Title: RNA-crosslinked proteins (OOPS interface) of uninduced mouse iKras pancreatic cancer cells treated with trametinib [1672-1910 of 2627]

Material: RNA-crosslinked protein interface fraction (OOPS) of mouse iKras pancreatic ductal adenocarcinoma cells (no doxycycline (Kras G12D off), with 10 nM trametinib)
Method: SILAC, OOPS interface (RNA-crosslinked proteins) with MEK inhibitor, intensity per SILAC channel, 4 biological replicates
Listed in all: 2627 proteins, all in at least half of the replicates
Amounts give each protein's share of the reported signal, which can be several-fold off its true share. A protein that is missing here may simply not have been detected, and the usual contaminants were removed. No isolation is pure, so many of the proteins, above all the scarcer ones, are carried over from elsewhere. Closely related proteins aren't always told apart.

Adss2 – Adenylosuccinate synthetase isozyme 2 [P46664]: 17 ppm
Polr2c – DNA-directed RNA polymerase II subunit RPB3 [P97760]: 17 ppm
Kif1c – Kinesin-like protein KIF1C [O35071]: 17 ppm
H1-5 – Histone H1.5 [P43276]: 17 ppm
Synpo – Synaptopodin [Q8CC35]: 17 ppm
Cluh – Clustered mitochondria protein homolog [Q5SW19]: 17 ppm
Nsrp1 – Nuclear speckle splicing regulatory protein 1 [Q5NCR9]: 17 ppm
Ero1a – ERO1-like protein alpha [Q8R180]: 17 ppm
Nasp – Nuclear autoantigenic sperm protein [Q99MD9]: 17 ppm
Eci1 – Enoyl-CoA delta isomerase 1, mitochondrial [P42125]: 17 ppm
Mat2a – S-adenosylmethionine synthase isoform type-2 [Q3THS6]: 17 ppm
Inf2 – Inverted formin-2 [Q0GNC1]: 17 ppm
Pgrmc1 – Membrane-associated progesterone receptor component 1 [O55022]: 17 ppm
Ppp2r2a/Ppp2r2d – Serine/threonine-protein phosphatase 2A 55 kDa regulatory subunit B alpha isoform [Q6P1F6]: 17 ppm
Stxbp2 – Syntaxin-binding protein 2 [Q64324]: 17 ppm
Mkrn2 – E3 ubiquitin-protein ligase makorin-2 [Q9ERV1]: 17 ppm
Amdhd2 – N-acetylglucosamine-6-phosphate deacetylase [Q8JZV7]: 16 ppm
Smc3 – Structural maintenance of chromosomes protein 3 [Q9CW03]: 16 ppm
Trip4 – Activating signal cointegrator 1 [Q9QXN3]: 16 ppm
Pycr2 – Pyrroline-5-carboxylate reductase 2 [Q922Q4]: 16 ppm
Abce1 – ATP-binding cassette sub-family E member 1 [P61222]: 16 ppm
Mta2 – Metastasis-associated protein MTA2 [Q9R190]: 16 ppm
Ppp6c – Serine/threonine-protein phosphatase 6 catalytic subunit [Q9CQR6]: 16 ppm
Lman1 – Protein ERGIC-53 [Q9D0F3]: 16 ppm
Aimp2 – Aminoacyl tRNA synthase complex-interacting multifunctional protein 2 [Q8R010]: 16 ppm
Impa1 – Inositol monophosphatase 1 [O55023]: 16 ppm
Nap1l4 – Nucleosome assembly protein 1-like 4 [Q78ZA7]: 16 ppm
Rexo2 – Oligoribonuclease, mitochondrial [Q9D8S4]: 16 ppm
Mlec – Malectin [Q6ZQI3]: 16 ppm
Msh6 – DNA mismatch repair protein Msh6 [P54276]: 16 ppm
Dbn1 – Drebrin [Q9QXS6]: 16 ppm
Fam193a – Protein FAM193A [Q8CGI1]: 16 ppm
Prag1 – Inactive tyrosine-protein kinase PRAG1 [Q571I4]: 16 ppm
Syne1 – Nesprin-1 [Q6ZWR6]: 16 ppm
Palmd – Palmdelphin [Q9JHU2]: 16 ppm
G6pdx – Glucose-6-phosphate 1-dehydrogenase X [Q00612]: 16 ppm
Psma3 – Proteasome subunit alpha type-3 [O70435]: 16 ppm
Pycr3 – Pyrroline-5-carboxylate reductase 3 [Q9DCC4]: 16 ppm
Cdk1 – Cyclin-dependent kinase 1 [P11440]: 16 ppm
Pdhb – Pyruvate dehydrogenase E1 component subunit beta, mitochondrial [Q9D051]: 16 ppm
H2az2/H2az1 – Histone H2A.V [Q3THW5]: 16 ppm
Nol11 – Nucleolar protein 11 [Q8BJW5]: 16 ppm
Dock11 – Dedicator of cytokinesis protein 11 [A2AF47]: 16 ppm
Cryz – Quinone oxidoreductase [P47199]: 16 ppm
Phax – Phosphorylated adapter RNA export protein [Q9JJT9]: 16 ppm
Prkar2a – cAMP-dependent protein kinase type II-alpha regulatory subunit [P12367]: 16 ppm
Ipo11 – Importin-11 [Q8K2V6]: 16 ppm
Dnaja2 – DnaJ homolog subfamily A member 2 [Q9QYJ0]: 15 ppm
Utp11 – Probable U3 small nucleolar RNA-associated protein 11 [Q9CZJ1]: 15 ppm
Fam91a1 – Protein FAM91A1 [Q3UVG3]: 15 ppm
Dctn1 – Dynactin subunit 1 [O08788]: 15 ppm
Mcrip1 – Mapk-regulated corepressor-interacting protein 1 [Q3UGS4]: 15 ppm
Gpatch11 – G patch domain-containing protein 11 [Q3UFS4]: 15 ppm
Shtn1 – Shootin-1 [Q8K2Q9]: 15 ppm
Ubxn1 – UBX domain-containing protein 1 [Q922Y1]: 15 ppm
Chmp5 – Charged multivesicular body protein 5 [Q9D7S9]: 15 ppm
Rdh10 – Retinol dehydrogenase 10 [Q8VCH7]: 15 ppm
Imp4 – U3 small nucleolar ribonucleoprotein protein IMP4 [Q8VHZ7]: 15 ppm
Tsnax – Translin-associated protein X [Q9QZE7]: 15 ppm
Adi1 – Acireductone dioxygenase [Q99JT9]: 15 ppm
Sin3a – Paired amphipathic helix protein Sin3a [Q60520]: 15 ppm
Mki67 – Proliferation marker protein Ki-67 [E9PVX6]: 15 ppm
Lancl1 – Glutathione S-transferase LANCL1 [O89112]: 15 ppm
Cnnm4 – Metal transporter CNNM4 [Q69ZF7]: 15 ppm
Cdc42bpb – Serine/threonine-protein kinase MRCK beta [Q7TT50]: 15 ppm
Tex10 – Testis-expressed protein 10 [Q3URQ0]: 15 ppm
Met – Hepatocyte growth factor receptor [P16056]: 15 ppm
Golph3 – Golgi phosphoprotein 3 [Q9CRA5]: 15 ppm
Nup88 – Nuclear pore complex protein Nup88 [Q8CEC0]: 15 ppm
Smtn – Smoothelin [Q921U8]: 15 ppm
Ndufv2 – NADH dehydrogenase [ubiquinone] flavoprotein 2, mitochondrial [Q9D6J6]: 15 ppm
Rpl38 – Large ribosomal subunit protein eL38 [Q9JJI8]: 15 ppm
Sdhb – Succinate dehydrogenase [ubiquinone] iron-sulfur subunit, mitochondrial [Q9CQA3]: 15 ppm
Scarb1 – Scavenger receptor class B member 1 [Q61009]: 14 ppm
Capn1 – Calpain-1 catalytic subunit [O35350]: 14 ppm
Padi2 – Protein-arginine deiminase type-2 [Q08642]: 14 ppm
Wdr77 – Methylosome protein WDR77 [Q99J09]: 14 ppm
Grcc10 – Protein C10 [O35127]: 14 ppm
Txndc12 – Thioredoxin domain-containing protein 12 [Q9CQU0]: 14 ppm
Sod2 – Superoxide dismutase [Mn], mitochondrial [P09671]: 14 ppm
Actr1a – Alpha-centractin [P61164]: 14 ppm
Fen1 – Flap endonuclease 1 [P39749]: 14 ppm
Nhsl3 – NHS-like protein 3 [A2A7S8]: 14 ppm
Fads2 – Acyl-CoA 6-desaturase [Q9Z0R9]: 14 ppm
Tcp11l1 – T-complex protein 11-like protein 1 [Q8BTG3]: 14 ppm
Mroh1 – Maestro heat-like repeat-containing protein family member 1 [E0CZ22]: 14 ppm
Rnf2/Ring1 – E3 ubiquitin-protein ligase RING2 [Q9CQJ4]: 14 ppm
Stk3 – Serine/threonine-protein kinase 3 [Q9JI10]: 14 ppm
Eif4enif1 – Eukaryotic translation initiation factor 4E transporter [Q9EST3]: 14 ppm
Mrps15 – Small ribosomal subunit protein uS15m [Q9DC71]: 14 ppm
Baiap2l1 – BAR/IMD domain-containing adapter protein 2-like 1 [Q9DBJ3]: 14 ppm
Mbd2 – Methyl-CpG-binding domain protein 2 [Q9Z2E1]: 14 ppm
Atp6ap1 – V-type proton ATPase subunit S1 [Q9R1Q9]: 14 ppm
Flii – Protein flightless-1 homolog [Q9JJ28]: 14 ppm
Tor1aip2 – Torsin-1A-interacting protein 2 [Q8BYU6]: 14 ppm
Nip7 – 60S ribosome subunit biogenesis protein NIP7 homolog [Q9CXK8]: 14 ppm
Man1b1 – Endoplasmic reticulum mannosyl-oligosaccharide 1,2-alpha-mannosidase [A2AJ15]: 14 ppm
Prkaa1 – 5'-AMP-activated protein kinase catalytic subunit alpha-1 [Q5EG47]: 14 ppm
Samd4b – Sterile alpha motif domain containing 4B [G5E8A7]: 14 ppm
Pgls – 6-phosphogluconolactonase [Q9CQ60]: 14 ppm
Ccdc9 – Coiled-coil domain-containing protein 9 [Q8VC31]: 14 ppm
Gadd45gip1 – Large ribosomal subunit protein mL64 [Q9CR59]: 14 ppm
Nck2 – Cytoplasmic protein NCK2 [O55033]: 14 ppm
Pak4 – Serine/threonine-protein kinase PAK 4 [Q8BTW9]: 14 ppm
Psmb7 – Proteasome subunit beta type-7 [P70195]: 13 ppm
Slc2a1 – Solute carrier family 2, facilitated glucose transporter member 1 [P17809]: 13 ppm
Gstm1 – Glutathione S-transferase Mu 1 [P10649]: 13 ppm
Pld3 – 5'-3' exonuclease PLD3 [O35405]: 13 ppm
Foxp1 – Forkhead box protein P1 [P58462]: 13 ppm
Tmsb4x – Thymosin beta-4 [P20065]: 13 ppm
Pmpca – Mitochondrial-processing peptidase subunit alpha [Q9DC61]: 13 ppm
Dnajc8 – DnaJ homolog subfamily C member 8 [Q6NZB0]: 13 ppm
Surf2 – Surfeit locus protein 2 [P09926]: 13 ppm
Bud31 – Protein BUD31 homolog [Q6PGH1]: 13 ppm
Pi4k2a – Phosphatidylinositol 4-kinase type 2-alpha [Q2TBE6]: 13 ppm
Amotl2 – Angiomotin-like protein 2 [Q8K371]: 13 ppm
Maco1 – Macoilin [Q7TQE6]: 13 ppm
Nat10 – RNA cytidine acetyltransferase [Q8K224]: 13 ppm
Ncor2 – Nuclear receptor corepressor 2 [Q9WU42]: 13 ppm
Wasl – Actin nucleation-promoting factor WASL [Q91YD9]: 13 ppm
Znf598 – E3 ubiquitin-protein ligase ZNF598 [Q80YR4]: 13 ppm
Mtpap – Poly(A) RNA polymerase, mitochondrial [Q9D0D3]: 13 ppm
Gnptg – N-acetylglucosamine-1-phosphotransferase subunit gamma [Q6S5C2]: 13 ppm
Myo5b – Unconventional myosin-Vb [P21271]: 13 ppm
Zmiz1/Zmiz2 – Zinc finger MIZ domain-containing protein 1 [Q6P1E1]: 13 ppm
Gatm – Glycine amidinotransferase, mitochondrial [Q9D964]: 13 ppm
Eif3k – Eukaryotic translation initiation factor 3 subunit K [Q9DBZ5]: 13 ppm
Tmed7 – Transmembrane emp24 domain-containing protein 7 [E9Q7G1]: 13 ppm
Med15 – Mediator of RNA polymerase II transcription subunit 15 [Q924H2]: 13 ppm
Abcc4 – ATP-binding cassette sub-family C member 4 [E9Q236]: 13 ppm
Ap3d1 – AP-3 complex subunit delta-1 [O54774]: 13 ppm
Snx2 – Sorting nexin-2 [Q9CWK8]: 13 ppm
Prpf4 – U4/U6 small nuclear ribonucleoprotein Prp4 [Q9DAW6]: 13 ppm
Hmbs – Porphobilinogen deaminase [P22907]: 13 ppm
Hmgcs1 – Hydroxymethylglutaryl-CoA synthase, cytoplasmic [Q8JZK9]: 13 ppm
Ctnnbl1 – Beta-catenin-like protein 1 [Q9CWL8]: 13 ppm
Cpne3 – Copine-3 [Q8BT60]: 13 ppm
Agps – Alkyldihydroxyacetonephosphate synthase, peroxisomal [Q8C0I1]: 13 ppm
Trap1 – Heat shock protein 75 kDa, mitochondrial [Q9CQN1]: 13 ppm
Rflnb – Refilin-B [Q5SVD0]: 13 ppm
Cpe – Carboxypeptidase E [Q00493]: 12 ppm
Diaph1 – Protein diaphanous homolog 1 [O08808]: 12 ppm
Scyl1 – N-terminal kinase-like protein [Q9EQC5]: 12 ppm
Clip1 – CAP-Gly domain-containing linker protein 1 [Q922J3]: 12 ppm
Epdr1 – Mammalian ependymin-related protein 1 [Q99M71]: 12 ppm
Mrps26 – Small ribosomal subunit protein mS26 [Q80ZS3]: 12 ppm
Sidt2 – SID1 transmembrane family member 2 [Q8CIF6]: 12 ppm
Jcad – Junctional cadherin 5-associated protein [Q5DTX6]: 12 ppm
Pkp4 – Plakophilin-4 [Q68FH0]: 12 ppm
Ephx2 – Bifunctional epoxide hydrolase 2 [P34914]: 12 ppm
Pcbd1 – Pterin-4-alpha-carbinolamine dehydratase [P61458]: 12 ppm
Acot9/Acot10 – Acyl-coenzyme A thioesterase 9, mitochondrial [Q9R0X4]: 12 ppm
Eif1ax/Eif1a – Eukaryotic translation initiation factor 1A, X-chromosomal [Q8BMJ3]: 12 ppm
Arih1 – E3 ubiquitin-protein ligase ARIH1 [Q9Z1K5]: 12 ppm
Ofd1 – Centriole and centriolar satellite protein OFD1 [Q80Z25]: 12 ppm
Casc3 – Protein CASC3 [Q8K3W3]: 12 ppm
Cul4a – Cullin-4A [Q3TCH7]: 12 ppm
Psmd3 – 26S proteasome non-ATPase regulatory subunit 3 [P14685]: 12 ppm
Pxdn – Peroxidasin homolog [Q3UQ28]: 12 ppm
Shmt2 – Serine hydroxymethyltransferase, mitochondrial [Q9CZN7]: 12 ppm
Dars1 – Aspartate--tRNA ligase, cytoplasmic [Q922B2]: 12 ppm
Dynll1 – Dynein light chain 1, cytoplasmic [P63168]: 12 ppm
Phldb1 – Pleckstrin homology-like domain family B member 1 [Q6PDH0]: 12 ppm
Tbcb – Tubulin-folding cofactor B [Q9D1E6]: 12 ppm
Nagpa – N-acetylglucosamine-1-phosphodiester alpha-N-acetylglucosaminidase [Q8BJ48]: 12 ppm
Lsm3 – U6 snRNA-associated Sm-like protein LSm3 [P62311]: 12 ppm
Plau – Urokinase-type plasminogen activator [P06869]: 12 ppm
Gorasp2 – Golgi reassembly-stacking protein 2 [Q99JX3]: 12 ppm
Crlf1 – Cytokine receptor-like factor 1 [Q9JM58]: 12 ppm
Spen – Msx2-interacting protein [Q62504]: 12 ppm
Tomm70 – Mitochondrial import receptor subunit TOM70 [Q9CZW5]: 12 ppm
Usp4 – Ubiquitin carboxyl-terminal hydrolase 4 [P35123]: 12 ppm
Atp2a2 – Sarcoplasmic/endoplasmic reticulum calcium ATPase 2 [O55143]: 12 ppm
Unc45a – Protein unc-45 homolog A [Q99KD5]: 12 ppm
Hspa14 – Heat shock 70 kDa protein 14 [Q99M31]: 12 ppm
Tut4 – Terminal uridylyltransferase 4 [B2RX14]: 11 ppm
Ppp4r2 – Serine/threonine-protein phosphatase 4 regulatory subunit 2 [Q0VGB7]: 11 ppm
Ltn1 – E3 ubiquitin-protein ligase listerin [Q6A009]: 11 ppm
Mrps28 – Small ribosomal subunit protein bS1m [Q9CY16]: 11 ppm
Cd276 – CD276 antigen [Q8VE98]: 11 ppm
Gpd1 – Glycerol-3-phosphate dehydrogenase [NAD(+)], cytoplasmic [P13707]: 11 ppm
Gprc5a – Retinoic acid-induced protein 3 [Q8BHL4]: 11 ppm
Psmb3 – Proteasome subunit beta type-3 [Q9R1P1]: 11 ppm
Kifc3 – Kinesin-like protein KIFC3 [O35231]: 11 ppm
Rab1b – Ras-related protein Rab-1B [Q9D1G1]: 11 ppm
Hip1 – Huntingtin-interacting protein 1 [Q8VD75]: 11 ppm
Dlgap4 – Disks large-associated protein 4 [B1AZP2]: 11 ppm
Wdr75 – WD repeat-containing protein 75 [Q3U821]: 11 ppm
Smarce1 – SWI/SNF-related matrix-associated actin-dependent regulator of chromatin subfamily E member 1 [O54941]: 11 ppm
Ubqln2 – Ubiquilin-2 [Q9QZM0]: 11 ppm
Rab31/Rab22a – Ras-related protein Rab-31 [Q921E2]: 11 ppm
Lsm5 – U6 snRNA-associated Sm-like protein LSm5 [P62322]: 11 ppm
Cfl2 – Cofilin-2 [P45591]: 11 ppm
Rpp30 – Ribonuclease P protein subunit p30 [O88796]: 11 ppm
Lig3 – DNA ligase 3 [P97386]: 11 ppm
Git1 – ARF GTPase-activating protein GIT1 [Q68FF6]: 11 ppm
Nans – N-acetylneuraminate-9-phosphate synthase [Q99J77]: 11 ppm
Cpsf2 – Cleavage and polyadenylation specificity factor subunit 2 [O35218]: 11 ppm
Rbm45 – RNA-binding protein 45 [Q8BHN5]: 11 ppm
Ufl1 – E3 UFM1-protein ligase 1 [Q8CCJ3]: 11 ppm
Epha4 – Ephrin type-A receptor 4 [Q03137]: 11 ppm
Hmg20a – High mobility group protein 20A [Q9DC33]: 11 ppm
Dync1li2 – Cytoplasmic dynein 1 light intermediate chain 2 [Q6PDL0]: 11 ppm
Abca1/Abca7 – Phospholipid-transporting ATPase ABCA1 [P41233]: 11 ppm
Pla2g4a – Cytosolic phospholipase A2 [P47713]: 11 ppm
Ipo4 – Importin-4 [Q8VI75]: 11 ppm
Ftl1 – Ferritin light chain 1 [P29391]: 10 ppm
Znf516 – Zinc finger protein 516 [Q7TSH3]: 10 ppm
Psma2 – Proteasome subunit alpha type-2 [P49722]: 10 ppm
Smarcad1 – SWI/SNF-related matrix-associated actin-dependent regulator of chromatin subfamily A containing DEAD/H box 1 [Q04692]: 10 ppm
Gdi1 – Rab GDP dissociation inhibitor alpha [P50396]: 10 ppm
Akap12 – A-kinase anchor protein 12 [Q9WTQ5]: 10 ppm
Sqor – Sulfide:quinone oxidoreductase, mitochondrial [Q9R112]: 10 ppm
Dcaf8 – DDB1- and CUL4-associated factor 8 [Q8N7N5]: 10 ppm
Hmgb3 – High mobility group protein B3 [O54879]: 10 ppm
Sigirr – Single Ig IL-1-related receptor [Q9JLZ8]: 10 ppm
Lsm1 – U6 snRNA-associated Sm-like protein LSm1 [Q8VC85]: 10 ppm
Nampt – Nicotinamide phosphoribosyltransferase [Q99KQ4]: 10 ppm
Slc27a4 – Long-chain fatty acid transport protein 4 [Q91VE0]: 10 ppm
Pnisr – Arginine/serine-rich protein PNISR [A2AJT4]: 10 ppm
Cnot9 – CCR4-NOT transcription complex subunit 9 [Q9JKY0]: 10 ppm
Sar1a – Small COPII coat GTPase SAR1A [P36536]: 10 ppm
Nrdc – Nardilysin [Q8BHG1]: 10 ppm
Hnf1b – Hepatocyte nuclear factor 1-beta [P27889]: 10 ppm
Adk – Adenosine kinase [P55264]: 10 ppm
Ciz1 – CDKN1A interacting zinc finger protein 1 [Q3UUV0]: 10 ppm
Hmga1 – High mobility group protein HMG-I/HMG-Y [P17095]: 10 ppm
Q91V76 – Ester hydrolase C11orf54 homolog: 10 ppm
Mrpl33 – Large ribosomal subunit protein bL33m [Q9CQP0]: 10 ppm
Ptgs1 – Prostaglandin G/H synthase 1 [P22437]: 10 ppm
Atad2 – ATPase family AAA domain-containing protein 2 [Q8CDM1]: 10 ppm
Agap1 – Arf-GAP with GTPase, ANK repeat and PH domain-containing protein 1 [Q8BXK8]: 9.9 ppm
Prpf3 – U4/U6 small nuclear ribonucleoprotein Prp3 [Q922U1]: 9.9 ppm
Baiap2 – BAR/IMD domain-containing adapter protein 2 [Q8BKX1]: 9.9 ppm
Tbl3 – Transducin beta-like protein 3 [Q8C4J7]: 9.8 ppm
Ttc17 – Tetratricopeptide repeat protein 17 [E9PVB5]: 9.8 ppm
Fndc3b – Fibronectin type III domain-containing protein 3B [Q6NWW9]: 9.8 ppm
Xpnpep2 – Xaa-Pro aminopeptidase 2 [B1AVD1]: 9.8 ppm
Mtarc2 – Mitochondrial amidoxime reducing component 2 [Q922Q1]: 9.8 ppm